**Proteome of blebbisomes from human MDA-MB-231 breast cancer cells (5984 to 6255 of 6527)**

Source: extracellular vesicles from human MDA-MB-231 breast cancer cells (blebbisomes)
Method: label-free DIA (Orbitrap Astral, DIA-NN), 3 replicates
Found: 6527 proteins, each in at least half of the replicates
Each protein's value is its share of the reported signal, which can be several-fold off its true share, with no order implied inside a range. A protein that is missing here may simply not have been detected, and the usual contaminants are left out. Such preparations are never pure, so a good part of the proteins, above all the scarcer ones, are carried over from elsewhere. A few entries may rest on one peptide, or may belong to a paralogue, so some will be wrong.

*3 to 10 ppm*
ACAD11 [Q709F0]; ATG4B [Q9Y4P1]; BPTF [Q12830]; C9orf72 [Q96LT7]; CASKIN2 [Q8WXE0]; CCNA2 [P20248]; COMMD1 [Q8N668]; COQ8B [Q96D53].
DSE [Q9UL01]; EEPD1 [Q7L9B9]; FAM20C [Q8IXL6]; FAM89A [Q96GI7]; FHIP1B [Q8N612]; FTO [Q9C0B1]; GALNT12 [Q8IXK2]; GEMIN6 [Q8WXD5].
H1-5 [P16401]; HDAC3 [O15379]; HPS5 [Q9UPZ3]; KATNBL1 [Q9H079]; KIF1C [O43896]; KTI12 [Q96EK9]; MAN1A1 [P33908]; MSH3 [P20585].
MYEF2 [Q9P2K5]; MYRF [Q9Y2G1]; NHSL3 [Q9P206]; NUDT14 [O95848]; PCIF1 [Q9H4Z3]; PDE6D [O43924]; PECR [Q9BY49]; PHPT1 [Q9NRX4].
POGZ [Q7Z3K3]; RBM26 [Q5T8P6]; SAA2 [P0DJI9]; SAA4 [P35542]; SCFD2 [Q8WU76]; SLC39A3 [Q9BRY0]; SMARCC2 [Q8TAQ2]; SON [P18583].
SULT1C4 [O75897]; TAOK2 [Q9UL54]; THOC1 [Q96FV9]; THOC7 [Q6I9Y2]; TPRKB [Q9Y3C4]; TRIP4 [Q15650]; TYW5 [A2RUC4]; WDR55 [Q9H6Y2].
WWC2 [Q6AWC2]; ZC3H7B [Q9UGR2]; ZG16B [Q96DA0]; ZIC1 [Q15915].

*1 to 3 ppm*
ACOT4 [Q8N9L9]; ACTR8 [Q9H981]; AGR2 [O95994]; AJUBA [Q96IF1]; AKAP8L [Q9ULX6]; AKTIP [Q9H8T0]; ALKBH5 [Q6P6C2]; ALPK2 [Q86TB3]; ANGPTL2 [Q9UKU9]; ANGPTL3 [Q9Y5C1]; AOC3 [Q16853]; ARFGEF3 [Q5TH69]; ARHGAP26 [Q9UNA1]; ARHGAP31 [Q2M1Z3]; ARHGEF39 [Q8N4T4]; ASB1 [Q9Y576]; ASPHD1 [Q5U4P2]; ATRX [P46100]; BCL2 [P10415]; BMP1 [P13497]; BNIP3L [O60238]; BOD1L1 [Q8NFC6]; BRAP [Q7Z569]; BRD4 [O60885]; C14orf119 [Q9NWQ9]; C1orf21 [Q9H246]; C1orf50 [Q9BV19]; C8orf33 [Q9H7E9]; CAMSAP2 [Q08AD1].
CASD1 [Q96PB1]; CCBE1 [Q6UXH8]; CCDC69 [A6NI79]; CD99 [P14209]; CDH1 [P12830]; CDKN2C [P42773]; CDYL [Q9Y232]; CEP41 [Q9BYV8]; CERS5 [Q8N5B7]; CFB [P00751]; CHIC1 [Q5VXU3]; CKMT2 [P17540]; CLEC3B [P05452]; CLIP2 [Q9UDT6]; CLK3 [P49761]; CMTM8 [Q8IZV2]; CNIH1 [O95406]; COA8 [Q96IL0]; CORO2A [Q92828]; CPSF4 [O95639]; CRLF2 [Q9HC73]; CTSS [P25774]; DDX55 [Q8NHQ9]; DEPDC1B [Q8WUY9]; DHX33 [Q9H6R0]; DMBT1 [Q9UGM3]; DNAJC17 [Q9NVM6]; ECHDC3 [Q96DC8]; EEF1A2 [Q05639].
EMB [Q6PCB8]; EP300 [Q09472]; EPHX2 [P34913]; EPN2 [O95208]; EPN3 [Q9H201]; ERO1B [Q86YB8]; FABP1 [P07148]; FAM171B [Q6P995]; FKBP15 [Q5T1M5]; FNBP4 [Q8N3X1]; GATAD2A [Q86YP4]; GCAT [O75600]; GCC2 [Q8IWJ2]; GLB1L2 [Q8IW92]; GMIP [Q9P107]; GPATCH11 [Q8N954]; GPKOW [Q92917]; GRAMD1A [Q96CP6]; GRB10 [Q13322]; H1-0 [P07305]; HACD1 [B0YJ81]; HACE1 [Q8IYU2]; HELLS [Q9NRZ9]; HELZ [P42694]; HERC3 [Q15034]; HMGN2 [P05204]; HOMER3 [Q9NSC5]; HPF1 [Q9NWY4]; HS3ST1 [O14792].
IGFBP6 [P24592]; IL17RC [Q8NAC3]; INTS10 [Q9NVR2]; INTS6 [Q9UL03]; INTS8 [Q75QN2]; IRF2BP1 [Q8IU81]; JCHAIN [P01591]; JMY [Q8N9B5]; KIN [O60870]; KMT2A [Q03164]; KRI1 [Q8N9T8]; LRATD2 [Q96KN1]; LRWD1 [Q9UFC0]; LSM4 [Q9Y4Z0]; MAD1L1 [Q9Y6D9]; MAP4K3 [Q8IVH8]; MAPK7 [Q13164]; MARVELD2 [Q8N4S9]; MASTL [Q96GX5]; METTL14 [Q9HCE5]; METTL3 [Q86U44]; MFSD2A [Q8NA29]; MIS12 [Q9H081]; MORC3 [Q14149]; MRI1 [Q9BV20]; MSRA [Q9UJ68]; MTA1 [Q13330]; MTHFR [P42898]; NCAPH2 [Q6IBW4].
NCBP3 [Q53F19]; NEU2 [Q9Y3R4]; NFYB [P25208]; NFYC [Q13952]; NGFR [P08138]; NHS [Q6T4R5]; NID1 [P14543]; NKRF [O15226]; NLRP1 [Q9C000]; NOMO1 [Q15155]; OSBPL11 [Q9BXB4]; OTUB2 [Q96DC9]; PGAP1 [Q75T13]; PHACTR4 [Q8IZ21]; PHC3 [Q8NDX5]; PHF19 [Q5T6S3]; PHKA2 [P46019]; PHTF1 [Q9UMS5]; PIGO [Q8TEQ8]; PLEKHH3 [Q7Z736]; PLEKHN1 [Q494U1]; POLR1E [Q9GZS1]; POLR3B [Q9NW08]; PPP1R37 [O75864]; PPP1R8 [Q12972]; PRELID2 [Q8N945]; PRMT7 [Q9NVM4]; PRRC2C [Q9Y520]; PRTG [Q2VWP7].
PRXL2C [Q7RTV5]; PSIP1 [O75475]; PSMG4 [Q5JS54]; PXDC1 [Q5TGL8]; RAB2B [Q8WUD1]; RAD17 [O75943]; RALGAPA2 [Q2PPJ7]; RALGPS2 [Q86X27]; RBSN [Q9H1K0]; RGN [Q15493]; RNASET2 [O00584]; RNF10 [Q8N5U6]; RNF139 [Q8WU17]; RNF7 [Q9UBF6]; RPRD1A [Q96P16]; RSAD1 [Q9HA92]; SAA1 [P0DJI8]; SEMA3B [Q13214]; SERPINA12 [Q8IW75]; SF3A2 [Q15428]; SKIC2 [Q15477]; SLAIN2 [Q9P270]; SLC10A3 [P09131]; SLC43A2 [Q8N370]; SLC47A1 [Q96FL8]; SMPD2 [O60906]; SRCAP [Q6ZRS2]; SRR [Q9GZT4]; SRRM1 [Q8IYB3].
SRSF4 [Q08170]; SSH3 [Q8TE77]; STARD10 [Q9Y365]; STAU2 [Q9NUL3]; STK17B [O94768]; SULT1E1 [P49888]; SYNE3 [Q6ZMZ3]; TBC1D5 [Q92609]; TEC [P42680]; TECPR1 [Q7Z6L1]; THRAP3 [Q9Y2W1]; TLE3 [Q04726]; TMC7 [Q7Z402]; TMEM25 [Q86YD3]; TNFAIP8 [O95379]; TNFRSF1B [P20333]; TPST1 [O60507]; TRIM24 [O15164]; TRIM36 [Q9NQ86]; TRIQK [Q629K1]; TRPC5 [Q9UL62]; TRPT1 [Q86TN4]; TTYH2 [Q9BSA4]; TUBGCP5 [Q96RT8]; TYW3 [Q6IPR3]; UBB [P0CG47]; UBIAD1 [Q9Y5Z9]; UBP1 [Q9NZI7]; UBXN7 [O94888].
UCK1 [Q9HA47]; UMAD1 [C9J7I0]; UNC119B [A6NIH7]; UPF3B [Q9BZI7]; VPS41 [P49754]; VSIR [Q9H7M9]; WDR73 [Q6P4I2]; WIPF1 [O43516]; XK [P51811]; YIPF2 [Q9BWQ6]; YOD1 [Q5VVQ6]; YPEL5 [P62699]; ZC3H11A [O75152]; ZDHHC2 [Q9UIJ5]; ZFYVE19 [Q96K21]; ZNRF1 [Q8ND25]; ZNRF3 [Q9ULT6].